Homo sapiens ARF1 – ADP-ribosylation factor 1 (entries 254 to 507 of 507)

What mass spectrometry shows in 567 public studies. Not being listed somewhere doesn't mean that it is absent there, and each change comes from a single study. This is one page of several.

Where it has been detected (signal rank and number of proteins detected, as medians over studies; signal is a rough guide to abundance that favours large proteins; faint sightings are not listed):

  HK-2 cells: rank 680 of 4600 (2 studies, 350 to 1000)
  92-1 cells: rank 540 of 2900 (1 study)
  mammary gland: rank 310 of 950 (1 study)
  wound fluid: rank 280 of 750 (1 study)
  HFFF-TERT fibroblasts (Homo sapiens with Human betaherpesvirus 5): rank 920 of 7800 (1 study)
  hepatocytes: rank 660 of 4100 (3 studies, 610 to 1200)
  HFFF2 cells (Homo sapiens with Human betaherpesvirus 5): rank 860 of 6800 (1 study)
  colorectal cancer organoids: rank 840 of 6400 (1 study)
  dermal fibroblasts: rank 800 of 5700 (5 studies, 110 to 1100)
  pancreas: rank 690 of 4200 (2 studies, 230 to 1100)
  exhaled breath condensate (Homo sapiens with Mycobacterium tuberculosis): rank 170 of 240 (1 study)
  K029A cells: rank 870 of 6600 (1 study)
  embryonic stem cells: rank 1000 of 9000 (3 studies, 290 to 1400)
  H9 embryonic stem cells: rank 740 of 4600 (1 study)
  esophagus: rank 700 of 4100 (2 studies, 500 to 900)
  hepatocyte spheroids: rank 640 of 3400 (2 studies, 460 to 810)
  hTERT RPE-1 cells: rank 980 of 7800 (2 studies, 340 to 1600)
  ReN-derived astrocytes: rank 540 of 2300 (1 study)
  internal thoracic artery endothelial cells: rank 620 of 3000 (1 study)
  iPS cells: rank 660 of 3400 (3 studies, 590 to 860)
  buccal epithelial cells: rank 240 of 440 (1 study)
  fibroblasts: rank 1000 of 7300 (3 studies, 220 to 1900)
  lung tumor: rank 900 of 5800 (2 studies, 220 to 1600)
  3D bone model: rank 680 of 3300 (1 study)
  cartilage: rank 300 of 620 (1 study)
  glioblastoma stem cells: rank 700 of 3400 (1 study)
  coronary artery endothelial cells: rank 660 of 3100 (3 studies, 340 to 2100)
  SGBS preadipocytes: rank 610 of 2600 (1 study)
  Huh7 cells (Homo sapiens with SARS coronavirus): rank 980 of 6500 (1 study)
  embryoid bodies: rank 1200 of 9000 (1 study)
  HFFF2 cells: rank 1000 of 6700 (1 study)
  SW1710 cells: rank 620 of 2500 (1 study)
  liver microtissues: rank 450 of 1300 (1 study)
  SQ20B cells: rank 720 of 3200 (1 study)
  glomeruli: rank 270 of 430 (1 study)
  HFF cells infected with parasites (Toxoplasma gondii with Homo sapiens): rank 820 of 4000 (1 study)
  tubulointerstitium: rank 460 of 1300 (1 study)
  lymph node: rank 580 of 2000 (1 study)
  OKF6/TERT1 cells: rank 840 of 4100 (1 study)
  intestine: rank 700 of 2600 (1 study)
  sputum: rank 320 of 530 (1 study)
  craniopharyngioma: rank 830 of 3600 (1 study)
  skeletal muscle: rank 660 of 2100 (5 studies, 470 to 790)
  HBLAK cells: rank 720 of 2400 (1 study)
  Calu-3 cells: rank 1300 of 7400 (1 study)
  vitreous humor: rank 360 of 560 (1 study)
  Huh7 cells (Homo sapiens with MERS coronavirus): rank 1300 of 6900 (1 study)
  skeletal muscle fibers: rank 640 of 1700 (4 studies, 490 to 1000)
  Hs 578T cells: rank 1200 of 5500 (1 study)
  ventricular zone: rank 800 of 2600 (1 study)
  myospheres: rank 810 of 2500 (1 study)
  PEO1 cells: rank 1300 of 6300 (1 study)
  SW480 and SW620 cells: rank 1000 of 3700 (1 study)
  HT-1080 cells: rank 1400 of 6400 (2 studies, 410 to 2400)
  fibroblasts (Homo sapiens with Human betaherpesvirus 5): rank 1500 of 6900 (1 study)
  prostate: rank 480 of 720 (1 study)
  BT12 cells: rank 880 of 2400 (1 study)
  bladder cancer cell lines: rank 1300 of 4900 (1 study)
  LUHMES cells: rank 1300 of 4700 (2 studies, 380 to 2300)
  VL-17A cells: rank 1500 of 6100 (1 study)
  thyroid: rank 870 of 1900 (2 studies, 560 to 1200)
  1BR3-hTERT cells: rank 1700 of 7400 (1 study)
  SEM cells: rank 1800 of 8100 (1 study)
  NCI-H929 cells: rank 1900 of 8500 (1 study)
  iPSC-derived neural cells: rank 2000 of 8300 (1 study)
  fibroblasts (Homo sapiens with Murine respirovirus): rank 1900 of 7300 (1 study)
  colon: rank 1500 of 4600 (2 studies, 260 to 2700)
  WM-266-4 cells: rank 1100 of 2500 (1 study)
  cervical squamous cell carcinoma cells: rank 1800 of 6300 (1 study)
  SF188 cells: rank 1200 of 2800 (1 study)
  mature monocyte-derived dendritic cells (Homo sapiens with human herpesvirus 2): rank 1400 of 3800 (1 study)
  pancreatic duct-like organoids: rank 1700 of 5000 (2 studies, 740 to 2600)
  NCM460 cells: rank 890 of 1300 (1 study)
  monocyte-derived mature dendritic cells (Homo sapiens with Human alphaherpesvirus 2): rank 1500 of 3900 (1 study)
  naive pluripotent stem cells: rank 1600 of 4300 (1 study)
  mammary epithelial and breast cancer cell lines: rank 1700 of 4300 (1 study)
  right atrium: rank 1900 of 5200 (1 study)
  adipocytes: rank 1400 of 3000 (1 study)
  aortic smooth muscle cells: rank 1900 of 5300 (1 study)
  SCC61 cells: rank 1600 of 3300 (1 study)
  retina: rank 1800 of 4100 (2 studies, 150 to 3500)
  monocyte-derived mature dendritic cells (Homo sapiens with Human alphaherpesvirus 1): rank 1900 of 3900 (1 study)
  ovarian clear cell carcinoma cells: rank 2400 of 6100 (1 study)
  low-grade serous ovarian carcinoma cell lines: rank 2200 of 5500 (1 study)
  RD cells (Homo sapiens with Enterovirus A71): rank 1600 of 2600 (1 study)
  JJN-3 cells: rank 2800 of 8400 (1 study)
  iPSC-derived macrophages: rank 2600 of 7200 (2 studies, 250 to 5000)
  mature monocyte-derived dendritic cells (Homo sapiens with human herpesvirus 1): rank 1900 of 3800 (1 study)
  monocyte-derived mature dendritic cells: rank 2000 of 3900 (1 study)
  HFFF-TERT fibroblasts (Homo sapiens with human cytomegalovirus): rank 2400 of 5800 (1 study)
  BxPC-3 cells: rank 1900 of 3400 (2 studies)
  myotubes: rank 2300 of 4800 (1 study)
  T-REx-293 cells: rank 3200 of 8900 (1 study)
  skin fibroblasts: rank 2600 of 5700 (3 studies, 250 to 3800)
  mature monocyte-derived dendritic cells: rank 2100 of 3800 (1 study)
  glioblastoma cells: rank 3200 of 6900 (2 studies, 340 to 6100)
  low-grade serous ovarian cancer cells: rank 2300 of 3400 (1 study)
  umbilical vein endothelial cells: rank 3400 of 6500 (1 study)
  pancreatic stellate cells: rank 2700 of 4200 (1 study)
  municipal wastewater influent (microbial community with Homo sapiens): rank 4100 of 9000 (1 study)
  SW1463 cells: rank 4200 of 8600 (1 study)
  IMR-90 cells: rank 4100 of 7500 (1 study)
  Flp-In 293 cells: rank 4500 of 7700 (1 study)
  HEK293 Flp-In cells: rank 4900 of 8400 (1 study)
  HT-29 cells: rank 5500 of 8300 (2 studies, 5100 to 5900)
  Flp-In T-REx 293 cells: rank 5600 of 8300 (1 study)

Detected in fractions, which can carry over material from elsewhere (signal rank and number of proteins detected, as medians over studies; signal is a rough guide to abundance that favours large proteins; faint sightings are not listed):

  MM.1S cells, cell surface: rank 36 of 2900 (1 study)
  fetal cortex cerebroids, insoluble extracellular matrix fraction: rank 39 of 2500 (1 study)
  AMO-1 cells, cell surface: rank 55 of 3400 (1 study)
  virions (Human betaherpesvirus 5 with Homo sapiens): rank 60 of 2800 (1 study)
  LNCaP cells, extracellular vesicles: rank 74 of 3800 (1 study)
  U2OS cells, mitochondria-enriched membranes: rank 85 of 3900 (1 study)
  MOLM-14 cells, extracellular vesicles: rank 78 of 2800 (1 study)
  monocyte-derived macrophages, cell surface: rank 51 of 890 (1 study)
  lung, soluble fraction: rank 82 of 2300 (1 study)
  fetal cortex cerebroids, soluble ECM fraction: rank 91 of 2800 (1 study)
  BJ fibroblasts, protein aggregates: rank 67 of 1500 (1 study)
  OVCAR-8 cells, cell surface: rank 63 of 1300 (1 study)
  engineered vascular tissue, soluble extract: rank 180 of 8100 (1 study)
  HEK293F cells, cytoplasm: rank 170 of 5700 (1 study)
  PC-3 cells, extracellular vesicles: rank 140 of 3600 (1 study)
  PC-3 cells, membranes: rank 160 of 4600 (1 study)
  engineered vascular tissue, ECM-enriched extract (guanidine): rank 210 of 7800 (1 study)
  MHCCLM3 cells, extracellular vesicles: rank 100 of 1500 (1 study)
  P493-6 cells, membranes: rank 140 of 2700 (1 study)
  MHCC97L cells, extracellular vesicles: rank 100 of 1500 (1 study)
  CD4+ T cells, extracellular vesicles: rank 97 of 1000 (1 study)
  regulatory T cells, extracellular vesicles: rank 89 of 840 (1 study)
  K562 cells, lysosomal insoluble fraction: rank 190 of 3600 (1 study)
  PANC-1 cells, extracellular vesicles: rank 170 of 2500 (1 study)
  CD138+ myeloma plasma cells, cell surface: rank 64 of 330 (1 study)
  Caco-2 cells, culture medium: rank 160 of 2000 (1 study)
  HEK293T cells, mitochondria: rank 200 of 2900 (1 study)
  natural killer cells, extracellular vesicles: rank 99 of 700 (1 study)
  SK-MEL-147 cells, extracellular vesicles: rank 84 of 500 (1 study)
  fibroblasts, virions (human cytomegalovirus with Homo sapiens): rank 76 of 400 (1 study)
  K562 cells, lysosomes: rank 230 of 3700 (1 study)
  kidney organoids, cellular fraction: rank 250 of 4100 (1 study)
  cerebrospinal fluid, extracellular vesicles: rank 87 of 470 (1 study)
  MDA-MB-231 cells, exosomes: rank 93 of 530 (1 study)
  CD8+ T cells, extracellular vesicles: rank 97 of 580 (1 study)
  HEK293 cells, cytosol: rank 190 of 2200 (2 studies, 150 to 230)
  KG-1a cells, SMA-resistant membranes: rank 210 of 2700 (1 study)
  HEK293T cells, FUS droplets: rank 200 of 2400 (1 study)
  HCT116 cells, extracellular vesicles: rank 110 of 630 (1 study)
  retina, extracellular vesicles: rank 170 of 1300 (1 study)
  HEK293T cells, culture medium: rank 180 of 1600 (1 study)
  MIA PaCa-2 cells, soluble fraction: rank 210 of 2000 (1 study)
  foreskin fibroblasts, cytoplasm: rank 390 of 5900 (1 study)
  fetal cortex cerebroids, cellular CHAPS-soluble fraction: rank 270 of 2700 (1 study)
  HCT116 cells, cytoplasm: rank 280 of 2700 (1 study)
  MIHA cells, extracellular vesicles: rank 230 of 1800 (1 study)
  lens, urea-insoluble fraction: rank 110 of 400 (1 study)
  HL-60 cells, SMA-resistant membranes: rank 220 of 1400 (1 study)
  aortic valve, extracellular vesicles: rank 180 of 900 (1 study)
  MDA-MB-231 cells, extracellular vesicles: rank 170 of 850 (2 studies, 130 to 220)
  appendix, lysosome-enriched fraction: rank 280 of 2100 (1 study)
  HEK293T cells, extracellular vesicles: rank 280 of 2100 (3 studies, 230 to 400)
  H69AR cells, membranes: rank 180 of 830 (1 study)
  Brodmann area 39 cortex, sarkosyl-insoluble fraction: rank 220 of 1200 (1 study)
  lung, extracellular vesicles: rank 270 of 1800 (1 study)
  neuroblastoma xenograft, plasma membrane: rank 410 of 4300 (1 study)
  substantia nigra pars compacta, neuromelanin granules: rank 220 of 1200 (1 study)
  T cells, extracellular vesicles: rank 160 of 560 (1 study)
  SU-DHL-5 cells, chromatin: rank 400 of 3400 (1 study)
  MDS-L cells, nucleus: rank 340 of 2400 (1 study)
  blood serum, depleted of abundant proteins: rank 240 of 1200 (1 study)
  skin, amyloid fibril extract: rank 300 of 1900 (1 study)
  carotid atherosclerotic plaque, extracellular vesicles: rank 250 of 980 (2 studies, 240 to 260)
  lung, insoluble fraction: rank 300 of 1400 (1 study)
  iPSC-derived cortical neurons, insoluble fraction: rank 480 of 3200 (1 study)
  hemodialysis filter membrane eluate, eluate: rank 270 of 1000 (1 study)
  Man-13 embryonic stem cells, culture medium: rank 450 of 2300 (1 study)
  iPSC-derived astrocytes, extracellular vesicles: rank 600 of 3600 (1 study)
  U2OS cells, microtubule-enriched residue: rank 530 of 2800 (1 study)
  keratinocytes, integrin adhesion complexes: rank 390 of 1500 (1 study)
  fibroblasts, culture medium: rank 380 of 1300 (1 study)
  cerebral cortex, sarkosyl-insoluble fraction: rank 460 of 1800 (1 study)
  HEK293 cells, soluble fraction: rank 710 of 4300 (1 study)
  iPSC-derived astrocytes, extracellular vesicles (Homo sapiens with JC polyomavirus): rank 660 of 3600 (1 study)
  HCT116 cells, nucleus: rank 810 of 4700 (1 study)
  HD-MB03 cells, nucleus: rank 580 of 2200 (1 study)
  glioblastoma cells, culture medium: rank 670 of 2400 (1 study)
  PANC-1 cells, culture medium: rank 770 of 2800 (1 study)
  fibroblasts, cytosol (Homo sapiens with Murine respirovirus): rank 1200 of 5900 (1 study)
  angular gyrus, Sarkosyl-soluble fraction: rank 1000 of 4000 (1 study)
  fibroblasts, organelles (Homo sapiens with Murine respirovirus): rank 1400 of 6700 (1 study)
  fibroblasts, organelles: rank 1500 of 6700 (1 study)
  fibroblasts, cytosol: rank 1500 of 6100 (1 study)
  HEK293F cells, nucleus: rank 1400 of 5100 (1 study)

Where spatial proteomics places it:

  cytoplasm (UniProt gives Golgi and synapse): MRC-5 cells, fibroblasts
  cytosol (UniProt gives Golgi and synapse): U2OS cells, HFFF2 cells, THP-1 cells, A549 cells

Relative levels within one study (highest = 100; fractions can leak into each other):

  JSQ-3 cells 100, SQ20B cells 56, SCC61 cells 12
  AsPC-1 cells 100, Panc 10.05 cells 66, HPAC cells 63, SW1990 cells 46, down to MIA PaCa-2 cells 30
  K562 cells 100, NOMO-1 cells 20, MOLM-16 cells 18

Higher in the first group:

  human 22Rv1 prostate cancer cells vs human RWPE-1 benign prostate epithelial cells; 22Rv1 prostate cancer cells vs benign RWPE-1 cells, both in MEM: 1.6x (n=3)
  human ASC/TERT1 adipose-derived mesenchymal stem cells carrying an empty vector; osteogenic induction for 14 days vs growth medium (day 0), mock control cells: 1.6x (n=3)
  human Calu-3 cells; SARS-CoV-2 infection (24 h) vs mock: 1.7x (n=3)
  cortical neurons differentiated from human induced pluripotent stem cells vs neural progenitor cells differentiated from human induced pluripotent stem cells; neurons vs neural progenitor cells: 1.9x (n=6)
  patient-derived GNS166 glioma stem cells cultured as adherent neural stem cell cultures; 5 µM FRB44 vs untreated: 1.8x (n=4)
  human HEK293T cells; MG132 vs DMSO in complete medium: 1.5x (n=4)
  human HEK293T cells; MG132 vs DMSO in cysteine-free medium: 2.2x (n=4)
  human HEK293T cells; MLN4924 vs DMSO in cysteine-free medium: 1.7x (n=4)
  human induced pluripotent stem cells undergoing hepatogenic differentiation; day 12 of HC3X differentiation vs day 0 undifferentiated: 1.6x (n=4)
  human HL-60 acute myeloid leukemia cells; venetoclax-azacitidine resistant subline vs parental: 3x (n=4)
  proliferative early-passage human IMR90 lung fibroblasts; DMAG-17 (3 days) vs untreated: 1.6x (n=3)
  proliferative early-passage human IMR90 lung fibroblasts; serum starvation (0.01% FBS, 1 day) vs complete medium: 1.6x (n=3)
  proliferative early-passage human IMR90 lung fibroblasts; hydrogen peroxide (2 h, lysed 24 h later) vs untreated: 1.6x (n=3)
  induced hepatocytes differentiated from human iPSCs in culture vs human induced pluripotent stem cells; induced hepatocytes vs iPSCs, both control: 1.8x (n=5)
  human iPSC-derived cardiomyocytes; day 60 vs day 5 of maturation, cTnC D65A mutant: 3x (n=3)
  human iPSC-derived endothelial cells vs human induced pluripotent stem cells; iPSC-derived endothelial cells (day 21) vs undifferentiated iPSCs: 1.7x (n=3)
  human Ff-I01 iPSCs differentiated into hepatocyte-like cells in 2D culture; day 17 of differentiation vs day 0 iPSCs: 1.8x (n=2)
  human Ff-I01 iPSCs differentiated into hepatocyte-like cells in 2D culture; day 21 of differentiation vs day 0 iPSCs: 1.7x (n=3)
  human K562 chronic myeloid leukemia cells and their imatinib-resistant derivative ImR; imatinib-resistant ImR vs parental K562, both drug-free: 1.5x (n=4)
  human LNCaP cells grown in charcoal-stripped serum medium; 10 nM R1881 vs ethanol vehicle: 1.5x (n=3)
  human MDA-MB-231 breast cancer cells; palbociclib (7 days) vs DMSO, serum-free medium for the last 24 h: 1.3x (n=3)
  human MDA-MB-231 breast cancer cells; WEHI-092 (6 h) vs DMSO: 1.7x (n=5)
  human OCI-Ly18 diffuse large B cell lymphoma cells; EZH2 inhibitor vs DMSO: 2.5x (n=4)
  human OCI-Ly18 diffuse large B cell lymphoma cells; DOT1L inhibitor plus EZH2 inhibitor vs DMSO: 2.8x (n=4)
  human OCI-Ly8 diffuse large B cell lymphoma cells; EZH2 inhibitor vs DMSO: 2.4x (n=4)
  human OCI-Ly8 diffuse large B cell lymphoma cells; DOT1L inhibitor plus EZH2 inhibitor vs DMSO: 2.3x (n=4)
  human pancreatic ductal adenocarcinoma cells; JWJ-01-306 (5 days) vs DMSO: 1.9x (n=3)
  human PC3 prostate cancer cells vs human RWPE-1 benign prostate epithelial cells; PC3 prostate cancer cells vs benign RWPE-1 cells, both in MEM: 1.6x (n=3)
  human naive pluripotent stem cells differentiated in 2D culture toward trophectoderm; 2% DMSO vs N2B27 medium without DMSO: 2x

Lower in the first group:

  human HAP1 cells; USP18 knockout vs wild type, both treated with IFN: quantified only in WT + IFN (n=3)
  human HT29 colorectal cancer cells; PHD2 and GSTP1 double knockout vs control: 1.9x (n=3)
  human Huh7 hepatoma cells; MERS-CoV infection (24 h) vs mock: 1.4x (n=3)
  NP-40-soluble fraction of human IMR90 lung fibroblasts; replicative senescent vs proliferative: 2.1x (n=4)
  NP-40-soluble fraction of human IMR90 lung fibroblasts; replicative senescent vs proliferative, both ATP-supplemented: 1.9x (n=4)
  total lysate of human IMR90 lung fibroblasts; replicative senescent vs proliferative: 2x (n=4)
  human Ff-I01 iPSCs differentiated into hepatocyte-like cells in 2D culture; day 7 of differentiation vs day 0 iPSCs: 1.9x (n=3)
  human Ff-I01 iPSCs differentiated into hepatocyte-like cells in 2D culture; day 9 of differentiation vs day 0 iPSCs: 1.6x (n=3)
  human Ff-I01 iPSCs differentiated into hepatocyte-like cells in 2D culture; day 11 of differentiation vs day 0 iPSCs: 1.3x (n=3)
  immortalized human KM155C25 skeletal muscle satellite cells; differentiation day 4 (96 h) vs proliferating myoblasts (day -1): 1.5x (n=3)
  human NCI-H1944 lung adenocarcinoma cells; IFN-γ (48 h) vs no IFN-γ, both with PTP4A1 siRNA: 1.3x (n=3)
  human PANC-1 pancreatic cancer cells; PRLX-93936 (500 nM, 10 h) vs DMSO: 1.5x (n=3)
  human SH-SY5Y neuroblastoma cells; differentiation for 10 days vs undifferentiated, wild type: quantified only in WT undifferentiated (n=3)
  human SK-ES-1 Ewing sarcoma cells with doxycycline-inducible EWSR1-FLI1 shRNA; doxycycline-induced EWSR1-FLI1 knockdown vs untreated: 1.7x (n=3)
  PMA-differentiated human THP-1 macrophages; MVA infection with cytosine arabinoside (12 h) vs mock-infected (12 h): 1.4x (n=2)

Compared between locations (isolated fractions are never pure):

  washed milk fat globules from human breast milk; milk fat globule membrane fraction vs intact milk fat globules: 2.1x lower (n=12)
  Homo sapiens foreskin fibroblasts; nuclear vs cytoplasmic fraction, mock-infected: 5x lower (n=3)
  Homo sapiens HEK293F cells; nuclear fraction vs cytoplasmic fraction: 7.6x lower (n=4)
  Homo sapiens; KURAMOCHI vs NIHOVCAR3 cells: 1.5x higher (n=6)
  Homo sapiens; low-density vs normal-density neutrophils, both after surgery: 4.2x lower (n=4)
  Homo sapiens; ductal organoids vs exocrine tissue: quantified only in Ductal organoids (n=2)
  human SW480 colorectal cancer cells; small extracellular vesicles vs cell lysate: 4.6x higher (n=3)
  human SW480 colorectal cancer cells; large extracellular vesicles vs cell lysate: 4x higher (n=3)
  human SW480 colorectal cancer cells; small membrane-bound remnants vs cell lysate: 2.2x higher (n=3)
  human SW620 colorectal cancer cells; small extracellular vesicles vs cell lysate: 3.6x higher (n=3)
  human SW620 colorectal cancer cells; large extracellular vesicles vs cell lysate: 3.7x higher (n=3)
  human SW620 colorectal cancer cells; small membrane-bound remnants vs cell lysate: 2.1x higher (n=3)

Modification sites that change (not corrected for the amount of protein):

  S147 phosphorylation (P84077): human BL-2 Burkitt lymphoma cells; 30 min anti-IgM stimulation vs unstimulated, both with DMSO solvent: 1.7x higher (n=2)
  S147 phosphorylation (P84077): human Jurkat T cells; activation for 18 h vs unstimulated: 2.1x higher (n=3)
  S62 phosphorylation (P84077): human ML-1 cells; 10% serum (10 min) vs untreated: 2.4x lower (n=4)